Mus musculus Ptp4a1 (Protein tyrosine phosphatase type IVA 1)

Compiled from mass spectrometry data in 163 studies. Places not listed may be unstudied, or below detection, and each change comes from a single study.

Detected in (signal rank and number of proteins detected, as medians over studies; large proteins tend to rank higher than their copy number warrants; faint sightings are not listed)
- subcutaneous adipose tissue  rank 1500 of 8700 (1 study)
- intestinal epithelial cells  rank 1400 of 7300 (1 study)
- visceral adipose tissue  rank 1700 of 8700 (1 study)
- liver-recruited macrophages  rank 1600 of 4600 (1 study)
- morula  rank 1400 of 3300 (1 study)
- adipose tissue  rank 2000 of 6500 (1 study)
- astrocytes  rank 2000 of 6200 (1 study)
- gonadal white adipocytes  rank 2200 of 7600 (1 study)
- C2C12 cells  rank 2200 of 7200 (1 study)
- small intestine epithelium  rank 1800 of 4900 (1 study)
- skeletal muscle  rank 2000 of 5600 (2 studies, 1600 to 2300)
- skin  rank 2000 of 5500 (2 studies, 1600 to 2300)
- stomach  rank 2400 of 8000 (2 studies, 2300 to 2600)
- colon (Mus musculus with Citrobacter rodentium)  rank 1900 of 4700 (1 study)
- epididymal white adipose tissue  rank 2100 of 5500 (4 studies, 2000 to 3200)
- jejunum  rank 2500 of 7600 (2 studies, 2000 to 2900)
- AML12 cells  rank 2100 of 5600 (2 studies, 1500 to 2700)
- colon  rank 2500 of 8200 (4 studies, 1600 to 5500)
- midbrain  rank 2000 of 5100 (1 study)
- small cell lung cancer cells  rank 2300 of 5700 (1 study)
- lung  rank 2800 of 8200 (6 studies, 2300 to 6400)
- hepatocytes  rank 2500 of 6600 (3 studies, 660 to 2700)
- pancreatic cancer organoids  rank 2200 of 5100 (1 study)
- spleen  rank 2900 of 8300 (3 studies, 2400 to 3100)
- brown adipose tissue  rank 2400 of 6000 (5 studies, 1600 to 3200)
- saliva  rank 1500 of 2200 (1 study)
- immortalized macrophages  rank 2300 of 4900 (1 study)
- hippocampus  rank 2600 of 6000 (11 studies, middle half 2100 to 3600)
- kidney  rank 2900 of 7500 (4 studies, 1800 to 4800)
- aorta  rank 2300 of 4600 (2 studies, 2200 to 2500)
- striatum  rank 2800 of 6500 (5 studies, 1700 to 5200)
- thalamus  rank 3300 of 8800 (1 study)
- cardiomyocytes  rank 2600 of 5500 (1 study)
- BMA3.1A7 cells  rank 2700 of 5500 (1 study)
- cerebellum  rank 2900 of 6700 (4 studies, 2000 to 4300)
- heart  rank 3000 of 6600 (2 studies, 2900 to 3100)
- J774A.1 cells  rank 3000 of 5900 (1 study)
- LM3 cells  rank 3000 of 5800 (1 study)
- mixed forebrain culture  rank 2300 of 3300 (1 study)
- ovary  rank 3600 of 7900 (1 study)
- small intestine  rank 3300 of 6900 (1 study)
- neocortex  rank 2900 of 5100 (1 study)
- immortalized bone marrow-derived macrophages  rank 3300 of 6300 (1 study)
- blood myeloid cells  rank 3200 of 6000 (1 study)
- pancreas  rank 3600 of 7400 (2 studies, 2600 to 4600)
- brain  rank 3200 of 6000 (17 studies, middle half 2400 to 3600)
- hypothalamus  rank 3500 of 7100 (2 studies, 2600 to 4400)
- cerebral cortex  rank 3300 of 6500 (4 studies, 2900 to 4500)
- retina  rank 3000 of 5300 (4 studies, 2000 to 3800)
- embryonic fibroblasts  rank 3800 of 8200 (5 studies, 3000 to 5100)
- corpus callosum  rank 3000 of 5100 (2 studies, 2700 to 3300)
- hippocampal neurons  rank 3600 of 7300 (2 studies, 2800 to 4400)
- liver  rank 3400 of 6500 (17 studies, middle half 2800 to 4200)
- tenocytes  rank 3400 of 6200 (1 study)
- colon epithelial cells  rank 3000 of 4700 (3 studies, 1000 to 3400)
- mast cells  rank 3500 of 6600 (1 study)
- alveolar macrophages  rank 2700 of 4000 (1 study)
- testis  rank 3600 of 6800 (2 studies, 2800 to 4400)
- IMG microglial cells  rank 3800 of 7700 (2 studies, 2800 to 4900)
- embryonic stem cells  rank 3500 of 6200 (4 studies, 3200 to 5400)
- prefrontal cortex  rank 3500 of 6300 (2 studies, 3300 to 3700)
- intestine  rank 4000 of 7800 (2 studies, 3700 to 4200)
- NIH-3T3 cells  rank 3700 of 6800 (1 study)
- RAW264.7 cells  rank 3600 of 6200 (1 study)
- primary neurons  rank 4400 of 9200 (1 study)
- colon epithelium (Mus musculus with Citrobacter rodentium)  rank 3700 of 6300 (1 study)
- Hepa 1-6 cells  rank 4100 of 7800 (1 study)
- lung adenocarcinoma cells  rank 3500 of 5500 (1 study)
- Neuro-2a cells  rank 4000 of 7200 (2 studies, 3500 to 4400)
- muscle stem cells  rank 4100 of 6900 (1 study)
- thoracic aorta  rank 4400 of 7900 (1 study)
- pancreatic cancer cells  rank 4300 of 7100 (1 study)
- neural progenitor cells  rank 4000 of 6300 (1 study)
- posterior presomitic mesoderm  rank 4500 of 7800 (1 study)
- hepatoma cells  rank 4800 of 8600 (1 study)
- kidney tubules  rank 4200 of 6600 (1 study)
- MIN6 cells  rank 4900 of 8300 (1 study)
- pluripotent stem cells  rank 4500 of 7000 (1 study)
- anterior presomitic mesoderm  rank 4900 of 7800 (1 study)
- somites  rank 4900 of 7800 (1 study)
- liver sinusoidal endothelial cells  rank 4500 of 6500 (1 study)
- pancreatic islets  rank 4900 of 7200 (2 studies, 3900 to 5900)
- glomeruli  rank 5700 of 9700 (1 study)
- cultured microglia  rank 4900 of 7000 (1 study)
- embryo head  rank 5100 of 7400 (1 study)

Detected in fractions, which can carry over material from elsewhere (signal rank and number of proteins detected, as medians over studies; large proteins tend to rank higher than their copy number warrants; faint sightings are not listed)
- C2C12 cells, cytoplasm  rank 1900 of 6900 (1 study)
- striatum, synaptosomes  rank 2200 of 7800 (1 study)

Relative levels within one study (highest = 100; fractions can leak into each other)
- brain 100, liver 58, kidney 57
- fractions of 4T1 cells: small extracellular vesicles 100, blebbisomes 77, motile vesicles 57, large extracellular vesicles 49, down to 2800 g pellet 19

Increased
- primary B cells from mouse lymph nodes | activated vs naive | quantified only in Activated control (n=3)
- membrane fraction of bone marrow cells from INR leukemic mice co-cultured with bone marrow endothelial cells | Compound 27 Elovl1 inhibitor (7 days) vs vehicle | 1.6x (n=3)
- mouse embryonic stem cells (E14TG2a) differentiated towards epiblast-like cells | 48 h of epiblast-like cell induction vs untreated | 2.7x (n=4)
- mouse embryonic stem cells (E14TG2a) differentiated towards epiblast-like cells | 72 h of epiblast-like cell induction vs untreated | 2.2x (n=4)
- mouse EPP2 pancreatic cancer cells with doxycycline-induced Cas9 | Elp3 knockout vs control, both DMSO | 2x (n=5)
- mouse EPP2 pancreatic cancer cells with doxycycline-induced Cas9 | Ctu1 knockout vs control, both with 50 nM rapamycin | 1.8x (n=5)
- mouse EPP2 pancreatic cancer cells with doxycycline-induced Cas9 | Elp3 knockout vs control, both with 50 nM rapamycin | 2.6x (n=5)
- mouse Hepa1-6 hepatoma cells | 6-AN/Cys@ZIF-8 (24 h) vs untreated | 1.8x (n=4)
- liver of adult male CD2F1 mice | C26 tumour-bearing cachexia vs PBS control, both vehicle-treated | 3x (n=4)
- cultured primary mouse mast cells | IgE, IL-4 and IL-33 vs untreated | 1.6x (n=4)
- mouse MBEC4 brain microvascular endothelial cells | low arginine vs normal arginine medium, both with DMSO | 1.9x (n=3)
- mouse MBEC4 brain microvascular endothelial cells | low arginine vs normal arginine medium, both with GCN2iB | 2.2x (n=3)
- mouse embryonic fibroblast (MEF) cells | osmotic stress (sucrose 450 mosm/L, 24 h) vs control medium, both mock transfected | 3.6x (n=5)
- mouse embryonic fibroblast (MEF) cells | osmotic stress (sucrose 450 mosm/L, 24 h) vs control medium, both Bpgm knockdown | 3.1x (n=5)
- RAW264.7-Dox-Cas9 mouse macrophage cells with Cas9 induced by doxycycline | Psmb7 knockout vs ROSA control knockout, untreated | 2x (n=3)
- RAW264.7-Dox-Cas9 mouse macrophage cells with Cas9 induced by doxycycline | Psmb7 knockout vs ROSA control knockout, both stimulated with LPS | 3.1x (n=3)
- testes of adult mice | Mov10l1 conditional knockout vs littermate control | 1.8x (n=5)

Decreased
- splenic CD23+ B cells from mice, purified and stimulated in vitro | TLR9 ligand added vs none, in wild-type B cells stimulated with anti-IgM and anti-CD40 | 1.3x (n=4)
- splenic CD23+ B cells from mice, purified and stimulated in vitro | TLR9 ligand added vs none, in Rock1 knockout B cells stimulated with anti-IgM and anti-CD40 | 1.5x (n=4)
- EpCAM+ colonic epithelial cells sorted from distal colon of C57BL/6 mice | CRM12 C. rodentium-attached cells (6 dpi) vs uninfected | 1.4x (n=3)
- medium conditioned for 24 h by gonadal white adipose tissue adipocytes from high-fat-diet-fed mice | medium from Atg7 knockout adipocytes vs medium from wild type adipocytes, both on high-fat diet | 2.6x (n=4)
- immortalized adult-derived mouse microglial (IMG) cells | LPS (24 h) vs untreated, in Kdm5b knockout cells | 1.6x (n=3)
- liver of mice | HPRT1 DsiRNA lipid nanoparticles vs no lipid nanoparticles, wild type | 2.1x (n=3)
- liver of mice | HPRT1 DsiRNA lipid nanoparticles vs no lipid nanoparticles, LDLR knockout | 1.9x (n=3)
- RAW264.7-Dox-Cas9 mouse macrophage cells with Cas9 induced by doxycycline | LPS vs untreated, in ROSA control knockout cells | 2x (n=3)

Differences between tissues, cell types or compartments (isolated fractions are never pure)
- extracellular vesicles from mouse 4T1 breast cancer cells | MoVes vs small EVs | 1.6x lower (n=3)
- Mus musculus | cTECs vs mTECs | 1.5x higher (n=3)
- Mus musculus | kidney vs brain | 1.8x lower (n=2)
- Mus musculus | liver vs brain | 1.7x lower (n=2)